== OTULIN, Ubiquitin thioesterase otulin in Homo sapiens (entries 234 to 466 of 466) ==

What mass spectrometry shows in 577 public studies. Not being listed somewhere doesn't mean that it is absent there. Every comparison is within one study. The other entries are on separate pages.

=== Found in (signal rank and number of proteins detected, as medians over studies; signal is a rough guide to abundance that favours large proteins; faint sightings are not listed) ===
  SW480 cells | rank 3500 of 7400 (6 studies, 2200 to 3700)
  naive T cells | rank 3000 of 5400 (1 study)
  OVSAHO cells | rank 2900 of 5000 (1 study)
  A375 cells | rank 3300 of 6400 (8 studies, middle half 3000 to 3800)
  A549-hACE2 cells | rank 3300 of 6700 (1 study)
  bone marrow mesenchymal stromal cells | rank 3100 of 5800 (1 study)
  HepG2 cells | rank 3700 of 8000 (10 studies, middle half 3500 to 4100)
  lung adenocarcinoma cells | rank 3500 of 7100 (2 studies, 3200 to 3700)
  SK-N-BE(2) cells | rank 3400 of 6800 (2 studies, 2600 to 4200)
  T24 cells | rank 3600 of 7700 (2 studies, 2700 to 4500)
  MCF10A cells | rank 3500 of 7400 (3 studies, 3500 to 3700)
  pelvis | rank 3000 of 5400 (1 study)
  A549-hACE2 cells (Homo sapiens with Severe acute respiratory syndrome coronavirus 2) | rank 3400 of 6700 (1 study)
  CD4+CCR6+ T cells | rank 2900 of 5000 (1 study)
  melanoma | rank 3600 of 7400 (2 studies, 3300 to 3800)
  pericytes | rank 3300 of 6500 (1 study)
  PNT1A cells | rank 3000 of 5300 (1 study)
  pancreatic neuroendocrine neoplasm | rank 3500 of 7000 (1 study)
  cerebral organoids | rank 3500 of 7200 (2 studies, 3100 to 3900)
  iPSC-derived neurons | rank 3600 of 7400 (4 studies, 2400 to 4100)
  K029A cells | rank 3400 of 6600 (1 study)
  urothelial cells (Homo sapiens with BK polyomavirus) | rank 3600 of 7500 (1 study)
  SNU-387 cells | rank 3300 of 6300 (2 studies, 2900 to 3700)
  bronchial epithelial cells (Homo sapiens with Severe acute respiratory syndrome coronavirus 2) | rank 3000 of 5400 (1 study)
  HPNE cells | rank 2900 of 4900 (1 study)
  subcutaneous adipose tissue | rank 2900 of 4800 (2 studies, 1800 to 3900)
  MV4-11 cells | rank 3300 of 6300 (6 studies, 2000 to 4400)
  induced neurons | rank 3600 of 7600 (3 studies, 2600 to 3900)
  1BR3-hTERT cells | rank 3600 of 7400 (1 study)
  monocyte-derived mature dendritic cells | rank 2600 of 3900 (1 study)
  NCI-H2030 cells | rank 3300 of 6200 (1 study)
  Hep3B2.1-7 cells | rank 3400 of 6600 (1 study)
  NIH:OVCAR-3 cells | rank 2900 of 4900 (1 study)
  A1847 cells | rank 2800 of 4400 (1 study)
  PANC-1 cells | rank 3600 of 7200 (4 studies, 2700 to 5100)
  monocyte-derived mature dendritic cells (Homo sapiens with Human alphaherpesvirus 1) | rank 2600 of 3900 (1 study)
  T2 cells | rank 2900 of 4700 (1 study)
  U251 cells | rank 3400 of 6600 (2 studies, 3300 to 3500)
  HT-29 cells | rank 4000 of 9100 (3 studies, 2600 to 4300)
  HEL92.1.7 cells | rank 3200 of 5800 (1 study)
  MD55A3 cells | rank 3700 of 7700 (1 study)
  T-ALL cells | rank 3700 of 7500 (1 study)
  NB4 cells | rank 3300 of 6000 (1 study)
  OCI-AML5 cells | rank 3200 of 5900 (1 study)
  BT-474 cells | rank 3800 of 8000 (2 studies, 3300 to 4200)
  IGROV1 cells | rank 3100 of 5200 (1 study)
  MOLM-13 cells | rank 3700 of 7600 (2 studies, 3200 to 4200)
  neutrophils | rank 2700 of 4100 (2 studies, 2100 to 3400)
  143B cells | rank 2900 of 4500 (1 study)
  pancreatic cancer cells | rank 3600 of 7000 (2 studies, 3000 to 4200)
  iPSC-derived myoblasts | rank 3300 of 5700 (1 study)
  SH-SY5Y cells | rank 3700 of 7500 (10 studies, middle half 3300 to 4100)
  Huh7 cells (Homo sapiens with MERS coronavirus) | rank 3600 of 6900 (1 study)
  A549 cells (Homo sapiens with Influenza A virus) | rank 4100 of 8800 (2 studies, 3100 to 5000)
  HFFF2 cells (Homo sapiens with Human betaherpesvirus 5) | rank 3600 of 6800 (1 study)
  MOLT-4 cells | rank 3300 of 5600 (2 studies, 3100 to 3400)
  prostate cancer cells | rank 4300 of 9600 (1 study)
  hepatocytes | rank 2900 of 4500 (3 studies, 2400 to 3500)
  skin | rank 3200 of 5400 (1 study)
  dermal fibroblasts | rank 3100 of 5000 (3 studies, 1200 to 4400)
  HFFF-TERT fibroblasts (Homo sapiens with human cytomegalovirus) | rank 3400 of 5800 (1 study)
  VCaP cells | rank 3500 of 6300 (2 studies)
  retinal pigment epithelium | rank 3800 of 7100 (1 study)
  HCT116 cells | rank 3800 of 7400 (11 studies, middle half 3600 to 4400)
  liver | rank 3200 of 5300 (9 studies, middle half 3200 to 3900)
  Caco-2 cells (Homo sapiens with Severe acute respiratory syndrome coronavirus 2) | rank 3200 of 5100 (4 studies, 2300 to 4000)
  neural stem cells | rank 4100 of 8400 (2 studies, 4000 to 4300)
  colorectal cancer organoids | rank 3600 of 6300 (2 studies, 3000 to 4100)
  neural progenitor cells | rank 3900 of 7500 (2 studies, 3500 to 4200)
  mammary xenograft tumor (Homo sapiens with Mus musculus) | rank 4100 of 8100 (1 study)
  HAP1 cells | rank 3800 of 7100 (9 studies, middle half 3400 to 4000)
  osteosarcoma cells | rank 3800 of 7100 (1 study)
  lung endothelial cells | rank 4200 of 8500 (1 study)
  SIG-M5 cells | rank 3500 of 5800 (1 study)
  brain endothelial cells | rank 4200 of 8500 (1 study)
  CaOV3 cells | rank 3200 of 5000 (1 study)
  mammary epithelial and breast cancer cell lines | rank 3000 of 4300 (1 study)
  jejunal enteroids | rank 3800 of 6700 (1 study)
  kidney tubulointerstitium | rank 3800 of 6800 (1 study)
  Mono-Mac-6 cells | rank 3600 of 6000 (1 study)
  cholangiocytes | rank 4000 of 7500 (1 study)
  A431 cells | rank 4100 of 8000 (2 studies, 3000 to 5300)
  SNU-423 cells | rank 3700 of 6600 (1 study)
  A375R cells | rank 3500 of 5600 (1 study)
  kidney endothelial cells | rank 4300 of 8500 (1 study)
  liver endothelial cells | rank 4300 of 8400 (1 study)
  HBEC3-KT cells | rank 3200 of 4600 (1 study)
  induced pluripotent stem cells | rank 4100 of 7900 (10 studies, middle half 3800 to 4900)
  medulloblastoma tumor | rank 4200 of 8300 (1 study)
  mesenchymal stem cells | rank 3700 of 6300 (1 study)
  cultured breast cell line | rank 3900 of 6900 (1 study)
  kidney tubular epithelial cells | rank 4500 of 9200 (1 study)
  blood outgrowth endothelial cells | rank 4300 of 8300 (1 study)
  JHOC-5 cells | rank 3900 of 6900 (2 studies, 2600 to 5200)
  fibroblasts | rank 4000 of 7500 (2 studies, 2900 to 5200)
  SW1463 cells | rank 4400 of 8600 (1 study)
  Ewing sarcoma cells | rank 4000 of 7300 (1 study)
  gingival fibroblasts (Homo sapiens with Human alphaherpesvirus 1) | rank 3400 of 5200 (1 study)
  BJ-5ta cells | rank 3800 of 6400 (1 study)
  cardiac endothelial cells | rank 4300 of 8400 (1 study)
  DLD-1 cells | rank 4500 of 8900 (3 studies, 4100 to 4700)
  medulloblastoma | rank 4200 of 7700 (2 studies, 4100 to 4200)
  OVCAR-3 cells | rank 4400 of 8700 (2 studies, 4000 to 4800)
  iPSC-derived midbrain dopaminergic neurons | rank 3900 of 6800 (2 studies)
  pancreatic tumor | rank 4300 of 8200 (2 studies, 4200 to 4500)
  Huh7 cells (Homo sapiens with SARS coronavirus) | rank 3800 of 6500 (1 study)
  MEG-01 cells | rank 4100 of 7300 (2 studies, 3900 to 4200)
  articular chondrocytes | rank 4100 of 7200 (1 study)
  EA.hy926 cells | rank 4300 of 7900 (2 studies, 3000 to 5500)
  bladder cancer cell lines | rank 3400 of 4900 (1 study)
  aortic endothelial cells | rank 4500 of 8600 (1 study)
  MM6 cells | rank 3700 of 5900 (1 study)
  UM-UC-3 cells | rank 3500 of 5200 (1 study)
  SKOV3-IP1 cells | rank 3900 of 6300 (1 study)
  A2780 cells | rank 4200 of 7300 (3 studies, 3000 to 4600)
  A549 cells (Homo sapiens with Influenza B virus) | rank 3600 of 5300 (1 study)
  A549-ACE2 cells (Homo sapiens with Severe acute respiratory syndrome-related coronavirus) | rank 3700 of 5700 (1 study)
  cancer-associated fibroblasts | rank 4000 of 6700 (2 studies, 3600 to 4400)
  endothelial colony forming cells | rank 4500 of 8300 (1 study)
  giant cell tumor of bone cells | rank 4100 of 7000 (1 study)
  induced hepatocytes | rank 3800 of 5900 (1 study)
  bone marrow mesenchymal stem cells | rank 4100 of 7100 (1 study)
  iPSC-derived astrocytes (Homo sapiens with JC polyomavirus) | rank 4300 of 7600 (1 study)
  OV231 cells | rank 4200 of 7200 (1 study)
  intestinal epithelial cell monolayers | rank 3700 of 5500 (1 study)
  thoracic aorta | rank 4100 of 6800 (1 study)
  HUVEC | rank 4700 of 8900 (2 studies, 4500 to 4900)
  breast | rank 4100 of 6600 (2 studies, 3400 to 4800)
  BE(2)-C cells | rank 4300 of 7400 (1 study)
  myocardium | rank 3900 of 6000 (1 study)
  HFFF2 cells | rank 4100 of 6700 (1 study)
  HMC3 cells | rank 4500 of 8100 (2 studies, 3500 to 5600)
  iPSC-derived cardiomyocytes | rank 4800 of 8800 (2 studies, 3600 to 5900)
  prostate cancer organoids | rank 4300 of 7100 (1 study)
  liver metastasis | rank 4300 of 7000 (1 study)
  breast tumor | rank 3900 of 5800 (2 studies, 3400 to 4400)
  renal proximal tubular epithelial cells | rank 4400 of 7500 (1 study)
  granulosa cells | rank 3900 of 5700 (1 study)
  Calu-3 cells (Homo sapiens with Severe acute respiratory syndrome coronavirus 2) | rank 4500 of 7400 (3 studies, 2700 to 4800)
  valve interstitial cells | rank 4500 of 7600 (1 study)
  DAOY cells | rank 4400 of 7000 (1 study)
  renal proximal tubular epithelial cells (Homo sapiens with BK polyomavirus) | rank 4500 of 7500 (1 study)
  Ewing sarcoma xenograft tumors (Homo sapiens with Mus musculus) | rank 3900 of 5600 (1 study)
  iPSC-derived astrocytes | rank 4400 of 6900 (2 studies, 4200 to 4500)
  iPSC-derived retinal pigment epithelium | rank 4600 of 7600 (1 study)
  KM12C cells | rank 4300 of 6800 (1 study)
  gastric cancer cell lines | rank 4600 of 7500 (1 study)
  MelJuSo cells | rank 4300 of 6700 (1 study)
  jejunal enterocytes | rank 4200 of 6200 (1 study)
  intestinal organoid monolayers (Homo sapiens with microbial community) | rank 4300 of 6300 (1 study)
  U-87 MG cells | rank 4800 of 7900 (2 studies, 4600 to 4900)
  exocrine pancreas | rank 4400 of 6700 (1 study)
  intestinal organoid monolayers | rank 4300 of 6300 (1 study)
  A673 cells | rank 4400 of 6300 (1 study)
  jejunal mucosa | rank 4400 of 6400 (1 study)
  proximal tubular epithelial cells | rank 4400 of 6400 (1 study)
  SK-MEL-2 cells | rank 4500 of 6600 (1 study)
  ovarian tumor | rank 4800 of 7300 (3 studies, 4300 to 5100)
  metastatic pancreatic ductal adenocarcinoma tumor | rank 4700 of 7000 (1 study)
  pancreatic islets | rank 4800 of 6900 (1 study)
  iPSC-derived dopaminergic neurons | rank 5400 of 8800 (1 study)
  colon organoids | rank 5100 of 7400 (1 study)
  Calu-3 cells | rank 5100 of 7400 (1 study)
  KYSE-270 cells | rank 5600 of 8300 (1 study)
  COR-L24 cells | rank 5700 of 8500 (1 study)

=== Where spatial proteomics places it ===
  cytosol | U2OS cells, Flp-In 293 cells, HEK293 cells, SGBS adipocytes, SGBS preadipocytes, iNeurons, A549 cells

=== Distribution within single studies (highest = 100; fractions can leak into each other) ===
  haematopoietic and lymphoid cancer cell lines 100, pleura cancer cell lines 86, urinary tract cancer cells 68, breast cancer cell lines 64, down to endometrium cancer cell lines 40
  BT-20 cells 100, HCC38 cells 82, HCC1419 cells 76, MDA-MB-157 cells 74, down to T47D cells 54
  RKO cells 100, HT-29 cells 66, induced pluripotent stem cells 57
  SD-1 cells 100, PL-21 cells 89, SKM-1 cells 81, OCI-AML3 cells 80, down to U-937 cells 26
  SK-MEL-1 cells 100, G-361 cells 80, A375 cells 74, SK-MEL-3 cells 54, down to RPMI-7951 cells 42
  U2OS cells 100, HEK293T cells 56, HCT116 cells 53, RPE1 cells 47
  PLC/PRF/5 cells 100, PH5CH hepatocytes 93, Hep3B cells 92, HuH-1 cells 77, down to HLE cells 34
  Jurkat cells 100, LPS141 cells 79, A431 cells 76, K562 cells 74, down to SK-MEL-2 cells 28
  Panc 10.05 cells 100, HPAC cells 74, AsPC-1 cells 61, PANC-1 cells 60, down to MIA PaCa-2 cells 12
  PLC/PRF/5 cells 100, PH5CH cells 93, Hep3B cells 92, HuH-1 cells 78, down to HLE cells 34
  fractions of neural stem cells: cytosol 100, whole 85, nucleus 27

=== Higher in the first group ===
  NS1 G184R vs NS1 G184 virus (dsRNA-binding mutant, F103/M106 background), in human A549 cells: 1.6-fold (n=6)
  doxycycline-induced EWSR1-FLI1 knockdown vs untreated, in human A673 Ewing sarcoma cells with doxycycline-inducible EWSR1-FLI1 shRNA: 3.9-fold (n=3)
  SARS-CoV-2 infection (24 h) vs mock, in human Calu-3 cells: 1.7-fold (n=3)
  5 µM FRB44 vs untreated, in patient-derived GNS166 glioma stem cells cultured as adherent neural stem cell cultures: 1.7-fold (n=4)
  5 µM FRB56 vs untreated, in patient-derived GNS166 glioma stem cells cultured as adherent neural stem cell cultures: 1.6-fold (n=4)
  MG132 vs DMSO in complete medium, in human HEK293T cells: 1.6-fold (n=4)
  LYN knockout vs wild type, in secreted proteins in serum-free conditioned medium of human HS-5 bone marrow stromal cells: quantified only in LYN KO (n=3)
  PSTK knockout vs wild type, both treated with BSO, in human HT-1080 cells: 1.7-fold (n=5)
  Ngn2-induced neurons (18 days) vs hiPSCs, in human hiPSC-derived Ngn2-induced neurons vs human hiPSCs: 4.4-fold (n=2)
  day 2 vs day 0 of neuronal differentiation, in H9 human embryonic stem cells differentiating into induced neurons by NGN2 induction: 1.4-fold (n=2)
  day 4 vs day 0 of neuronal differentiation, in H9 human embryonic stem cells differentiating into induced neurons by NGN2 induction: 1.4-fold (n=2)
  day 6 vs day 0 of neuronal differentiation, in H9 human embryonic stem cells differentiating into induced neurons by NGN2 induction: 1.4-fold (n=2)
  day 8 vs day 0 of neuronal differentiation, in H9 human embryonic stem cells differentiating into induced neurons by NGN2 induction: 1.5-fold (n=2); this study has 3 more such comparisons
  day 7 of neuronal induction vs undifferentiated iPSCs, in human iPSC-derived cells carrying doxycycline-inducible NGN2, cultured feeder-free: 1.9-fold (n=3)
  day 14 of neuronal induction vs undifferentiated iPSCs, in human iPSC-derived cells carrying doxycycline-inducible NGN2, cultured feeder-free: 2.1-fold (n=3)
  day 4 of differentiation vs day 0 iPSCs, in human Ff-I01 iPSCs differentiated into hepatocyte-like cells in 2D culture: 1.6-fold (n=2)
  day 21 of differentiation vs day 0 iPSCs, in human Ff-I01 iPSCs differentiated into hepatocyte-like cells in 2D culture: 1.6-fold (n=3)
  hepatocellular carcinoma tumor vs adjacent non-tumor tissue, in liver tissue from patients with hepatocellular carcinoma: 1.7-fold (n=124)
  tamoxifen-resistant (TAMR) cells with 4-hydroxytamoxifen vs parental cells in normal medium, in human MCF7 breast cancer cells: 1.6-fold (n=3)
  IGF1 supplementation vs none, day 8 of differentiation, in primary human myotubes differentiated in culture from skeletal muscle myoblasts in serum-free medium: 1.8-fold (n=4)
  IGF1 supplementation vs none, day 9 of differentiation, in primary human myotubes differentiated in culture from skeletal muscle myoblasts in serum-free medium: 1.8-fold (n=4)
  radioresistant OE33R vs parental radiosensitive OE33P, in human OE33 oesophageal adenocarcinoma cells: 1.8-fold (n=4)
  5 uM brequinar (7 days) vs DMSO, in human PaTu-8902 pancreatic cancer cells: 1.4-fold (n=3)
  ZNF217 knockout vs wild type, in human RC-K8 lymphoma cell clones: 1.5-fold (n=4)
  2 days after wounding vs 1 day after wounding, in full-thickness skin biopsies from leg wounds of healthy older adults: 1.5-fold (n=14)
  4 days vs 0 min of differentiation, in human pluripotent stem cells differentiating into cerebral organoids: 1.3-fold (n=4)
  reconditioning with whole blood vs decellularized, in tissue-engineered human veins: 2.2-fold (n=15)

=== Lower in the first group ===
  term vs second trimester gestation, in extracellular vesicles isolated from human amniotic fluid: 1.8-fold (n=6)
  EBV infection (4 days) vs uninfected, in primary B cells isolated from human peripheral blood and cultured: 1.4-fold (n=3)
  conversion into adipocyte-like cells vs non-converted fibroblasts, in normal human dermal fibroblasts cultured in vitro: 1.8-fold (n=6)
  E326K GCase overexpression vs empty vector, in human Flp-In T-REx HEK293 cells inducibly expressing V5-FLAG-tagged GCase or empty vector: 1.3-fold (n=2)
  day 15 of differentiation vs day 0, wild type, in human LUHMES cells differentiated towards neurons in culture: 1.7-fold (n=3)
  10 nM crenolanib plus 50 nM HPI-1 vs DMSO control, in extracellular vesicles secreted by human MOLM-14 acute myeloid leukemia cells: 1.3-fold (n=3)
  day 18 vs day 0 of neuronal induction, 2D culture, in human ReNcell neural stem cells differentiated into neurons: 1.6-fold (n=2)
  day 18 vs day 0 of neuronal induction, 3D culture, in human ReNcell neural stem cells differentiated into neurons: 1.3-fold (n=2)
  chronic vs acute stimulation at day 6, in in vitro stimulated primary human T cells: 1.8-fold (n=3)

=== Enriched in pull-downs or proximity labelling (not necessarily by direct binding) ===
  E273T envelope pull-down vs control pull-down, in anti-FLAG pull-downs from human HaCaT keratinocytes expressing FLAG-tagged dengue virus envelope protein: quantified only in HaCaT E273T (n=3)
  EGFP-MAST1 truncation mast116 pull-down vs EGFP alone, in GFP-Trap pull-downs from human HEK293 cells overexpressing EGFP-tagged constructs: 11-fold (n=3)
  EGFP-MAST1 truncation mast168 pull-down vs EGFP alone, in GFP-Trap pull-downs from human HEK293 cells overexpressing EGFP-tagged constructs: 16-fold (n=3)
  TwinStrep-AMPK alpha1 pull-down vs vector control pull-down, in Strep affinity pull-downs from human HEK293T cells: 5.6-fold (n=3)
  POU5F1B-HA pull-down vs GFP control, in anti-HA pull-downs from human HT29 colorectal cancer cells with doxycycline-induced transgene: 3-fold (n=3)
  OTULIN activity-based probe pull-down vs no-probe control, in streptavidin pull-downs from ATP-depleted lysates of human Jurkat T cells: quantified only in OTULIN probe (n=4)
  SF-OTULIN pull-down vs mock SF-tag pull-down, in Strep-Tactin pull-downs from OTULIN knockout human Jurkat T cells reconstituted with tag alone or tagged OTULIN: quantified only in SF-OTULIN (n=3)

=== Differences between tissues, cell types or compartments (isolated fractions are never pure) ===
  nucleus vs cytosol, resting cells, in Homo sapiens CD4+ T cells: 5.8-fold lower (n=3)
  membrane/organelle fraction vs cytosol, resting cells, in Homo sapiens CD4+ T cells: 3.5-fold lower (n=3)
  nuclear fraction vs cytoplasmic fraction, in Homo sapiens HEK293F cells: 1.8-fold lower (n=4)
  microsomes vs cell lysate, in human HEK293T cells expressing cleavable epitope-tagged REEP5: 1.3-fold lower (n=3)
  HepG2 cells vs PH5CH hepatocytes, in Homo sapiens: 1.9-fold lower (n=3)
  HLE cells vs PH5CH hepatocytes, in Homo sapiens: 2.1-fold lower (n=3)
  KURAMOCHI vs CAOV3 cells, in Homo sapiens: 1.6-fold higher (n=6)
  nucleus vs whole cell input, in human neural stem cells: 3.1-fold lower (n=4)
  nucleus vs cytosol, in human neural stem cells: 3.7-fold lower (n=4)
  PC3 vs 22RV1 cells, both vehicle controls in full medium, in Homo sapiens: 2-fold higher (n=2)
  RKO cells vs iPSCs, in Homo sapiens: 1.7-fold higher (n=3)

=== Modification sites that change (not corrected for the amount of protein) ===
  S351 phosphorylation (Q96BN8): DYRK1A(WT)-SFB overexpression vs parental, in human RPE-1 retinal pigment epithelial cells: 1.5-fold lower (n=4)
  Y56 phosphorylation (Q96BN8): 30 min anti-IgM stimulation vs unstimulated, both with DMSO solvent, in human BL-2 Burkitt lymphoma cells: 2.6-fold higher (n=2)